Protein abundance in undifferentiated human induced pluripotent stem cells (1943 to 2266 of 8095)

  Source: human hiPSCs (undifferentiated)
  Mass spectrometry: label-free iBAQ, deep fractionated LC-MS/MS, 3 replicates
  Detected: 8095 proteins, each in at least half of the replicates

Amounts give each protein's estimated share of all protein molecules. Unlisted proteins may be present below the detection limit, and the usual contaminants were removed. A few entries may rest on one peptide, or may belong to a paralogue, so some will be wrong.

PPP6C: 46 ppm; DST: 46 ppm; ZPR1: 46 ppm; PMS1: 46 ppm; COPS7B: 46 ppm; NDUFAB1: 46 ppm; PPA2: 46 ppm; COLGALT1: 46 ppm; IGFBP2: 46 ppm; DNAJC13: 46 ppm; RAB13: 46 ppm; CFDP1: 46 ppm; CHD1: 46 ppm; ATP1A2: 46 ppm; CLIP2: 46 ppm; UBE2C: 46 ppm; LARP4: 46 ppm.
DDX39A: 46 ppm; AMPD2: 46 ppm; DIP2B: 45 ppm; MCU: 45 ppm; ARL3: 45 ppm; CHMP1A: 45 ppm; TYMS: 45 ppm; STAT5B: 45 ppm; RALA: 45 ppm; QSER1: 45 ppm; AGFG1: 45 ppm; FLNC: 45 ppm; CDC42BPB: 45 ppm; GSTO1: 45 ppm; GINS3: 45 ppm; MAPRE2: 45 ppm; CHAMP1: 45 ppm.
FAM3C: 45 ppm; LRRN1: 45 ppm; WDFY3: 45 ppm; NFYC: 45 ppm; NUDCD2: 44 ppm; ARHGAP35: 44 ppm; MAGED4: 44 ppm; RAB3C: 44 ppm; DHX16: 44 ppm; SNX5: 44 ppm; MEX3A: 44 ppm; STRN4: 44 ppm; UBQLN1: 44 ppm; RAD21: 44 ppm; ZMYND8: 44 ppm; LIN28B: 44 ppm; MMUT: 44 ppm.
TTK: 44 ppm; ISOC1: 44 ppm; CARHSP1: 44 ppm; NOP16: 44 ppm; SEPTIN10: 44 ppm; PPP1R8: 44 ppm; VAC14: 44 ppm; NOSIP: 44 ppm; VTA1: 43 ppm; PSMG1: 43 ppm; POGZ: 43 ppm; GSK3B: 43 ppm; NCDN: 43 ppm; MAGT1: 43 ppm; ANK3: 43 ppm; NOC4L: 43 ppm; MRPS9: 43 ppm.
TMEM214: 43 ppm; WDR44: 43 ppm; MMS19: 43 ppm; ITSN1: 43 ppm; PDCD6: 43 ppm; CFL2: 43 ppm; PIH1D1: 43 ppm; MARK2: 43 ppm; PLOD3: 43 ppm; AP1M1: 43 ppm; STK4: 43 ppm; TBCC: 43 ppm; KYAT3: 43 ppm; ORC5: 43 ppm; MDC1: 43 ppm; FASTKD2: 43 ppm; CNOT10: 43 ppm.
RPA3: 43 ppm; POLR2I: 43 ppm; SH3BP1: 42 ppm; PRKACB: 42 ppm; CLASP2: 42 ppm; THOC1: 42 ppm; PLBD2: 42 ppm; PPP1CC: 42 ppm; ARL8B: 42 ppm; HIKESHI: 42 ppm; DPYSL4: 42 ppm; DHX36: 42 ppm; LIMA1: 42 ppm; CNOT9: 42 ppm; TIMM50: 42 ppm; PTRH2: 42 ppm; MORF4L1: 42 ppm.
ATP5MJ: 42 ppm; PALM: 42 ppm; EXOC5: 42 ppm; BMS1: 42 ppm; CPT2: 41 ppm; PCID2: 41 ppm; PGM2L1: 41 ppm; PPP4R3A: 41 ppm; SWAP70: 41 ppm; FAF1: 41 ppm; EXOC7: 41 ppm; INTS3: 41 ppm; GAA: 41 ppm; P3H1: 41 ppm; DNAJC19: 41 ppm; PTPN13: 41 ppm; ERGIC1: 41 ppm.
CDH3: 41 ppm; CASP3: 41 ppm; STXBP2: 41 ppm; TOMM40: 41 ppm; POLR1C: 41 ppm; PIGT: 41 ppm; GPX4: 41 ppm; GRIPAP1: 41 ppm; SCAMP3: 41 ppm; HACL1: 41 ppm; PITHD1: 41 ppm; HIBCH: 40 ppm; MYO6: 40 ppm; TBRG4: 40 ppm; GPHN: 40 ppm; RRP15: 40 ppm; SON: 40 ppm.
CLU: 40 ppm; TSFM: 40 ppm; EIF2B3: 40 ppm; PFDN1: 40 ppm; DDX47: 40 ppm; HGH1: 40 ppm; NUBP1: 40 ppm; PSME4: 40 ppm; FNTA: 40 ppm; ELAVL4: 40 ppm; NRBP1: 40 ppm; HADH: 40 ppm; SURF4: 40 ppm; NIBAN2: 40 ppm; NVL: 40 ppm; DOCK7: 40 ppm; LSM6: 40 ppm.
ANAPC1: 40 ppm; CSTB: 40 ppm; TTC27: 40 ppm; LBR: 40 ppm; ARF5: 40 ppm; PTBP3: 40 ppm; CHMP5: 40 ppm; CHD1L: 40 ppm; ERC1: 40 ppm; DARS2: 40 ppm; CTCF: 40 ppm; CDCA7L: 40 ppm; MRPL15: 40 ppm; SMG6: 40 ppm; FAM120A: 40 ppm; RBPMS2: 40 ppm; PAK4: 40 ppm.
FHL2: 40 ppm; GCA: 40 ppm; WDR33: 40 ppm; ARL1: 40 ppm; KCNK10: 39 ppm; RNF213: 39 ppm; TMA16: 39 ppm; LSG1: 39 ppm; THOC5: 39 ppm; DNAH8: 39 ppm; SLC25A24: 39 ppm; MRPL22: 39 ppm; TRMT1: 39 ppm; NCSTN: 39 ppm; GINS4: 39 ppm; POLD3: 39 ppm; ANK2: 39 ppm.
STAG2: 39 ppm; CDK9: 39 ppm; HSPA2: 39 ppm; PRXL2A: 39 ppm; YY1: 39 ppm; DECR1: 39 ppm; HSPG2: 39 ppm; CDK5RAP3: 39 ppm; UHRF1: 39 ppm; NOB1: 39 ppm; SACS: 39 ppm; NSUN5: 39 ppm; GAPVD1: 39 ppm; SKIC2: 39 ppm; EIF2B2: 39 ppm; ROCK1: 39 ppm; ERO1A: 39 ppm.
NUP85: 39 ppm; SUN1: 39 ppm; DDX56: 39 ppm; POLA1: 38 ppm; MRPS28: 38 ppm; RBM3: 38 ppm; CHMP2A: 38 ppm; SLC25A22: 38 ppm; CYB5B: 38 ppm; TRIP10: 38 ppm; APC2: 38 ppm; FIP1L1: 38 ppm; PPP4R2: 38 ppm; ECI2: 38 ppm; RABGAP1: 38 ppm; CRNKL1: 38 ppm; CTNNBL1: 38 ppm.
CYRIB: 38 ppm; CPE: 38 ppm; ZC3H18: 38 ppm; WNK1: 38 ppm; LEO1: 38 ppm; WDR47: 38 ppm; FTSJ3: 38 ppm; FAF2: 38 ppm; MFAP1: 38 ppm; KIF23: 38 ppm; CASP6: 38 ppm; MSH3: 38 ppm; GNAQ: 38 ppm; FADS1: 38 ppm; CDK2: 38 ppm; ACAT1: 38 ppm; NUDT16L1: 37 ppm.
CAPN2: 37 ppm; GLMN: 37 ppm; PROM1: 37 ppm; SUGP2: 37 ppm; GTF3C4: 37 ppm; HYPK: 37 ppm; TRNT1: 37 ppm; ACBD3: 37 ppm; ADD3: 37 ppm; SCYL2: 37 ppm; FTO: 37 ppm; WTAP: 37 ppm; LAMTOR1: 37 ppm; WDR3: 37 ppm; PPIF: 37 ppm; CDC23: 37 ppm; AP3M1: 37 ppm.
ITGAV: 37 ppm; PALLD: 37 ppm; ZC3H11A: 37 ppm; CHAF1B: 37 ppm; GNB4: 37 ppm; CPOX: 37 ppm; SEH1L: 37 ppm; PPP2R5E: 37 ppm; CHMP1B: 37 ppm; TFCP2: 37 ppm; JMJD1C: 37 ppm; MAP2K1: 36 ppm; DIMT1: 36 ppm; SPAG9: 36 ppm; BRAT1: 36 ppm; CGNL1: 36 ppm; EXOSC7: 36 ppm.
USP15: 36 ppm; POLR2C: 36 ppm; HSPA14: 36 ppm; RPAP1: 36 ppm; TSG101: 36 ppm; IFT27: 36 ppm; EFHD2: 36 ppm; PMVK: 36 ppm; ZNF532: 36 ppm; DNTTIP2: 36 ppm; AASDHPPT: 36 ppm; MRPL44: 36 ppm; NIT1: 36 ppm; ANKRD30A: 36 ppm; SPCS1: 36 ppm; ZMYM3: 36 ppm; MIOS: 36 ppm.
QRICH1: 36 ppm; SHTN1: 36 ppm; CHAF1A: 36 ppm; SKA3: 36 ppm; TACO1: 36 ppm; FLVCR1: 36 ppm; TLE3: 36 ppm; AGL: 36 ppm; DNAJC10: 36 ppm; REEP5: 36 ppm; PDCD10: 36 ppm; MAP2K6: 36 ppm; EPB41L3: 36 ppm; AURKB: 36 ppm; TMEM165: 36 ppm; EFL1: 36 ppm; OXSR1: 35 ppm.
TOMM22: 35 ppm; DIDO1: 35 ppm; ZMPSTE24: 35 ppm; NDUFA13: 35 ppm; PCCA: 35 ppm; UBE2L3: 35 ppm; SMARCAD1: 35 ppm; PANX1: 35 ppm; LARP4B: 35 ppm; PXN: 35 ppm; DDX54: 35 ppm; MRPS2: 35 ppm; RBX1: 35 ppm; AKAP9: 35 ppm; CDKN2AIP: 35 ppm; TMEM109: 35 ppm; CECR2: 35 ppm.
MBD3: 35 ppm.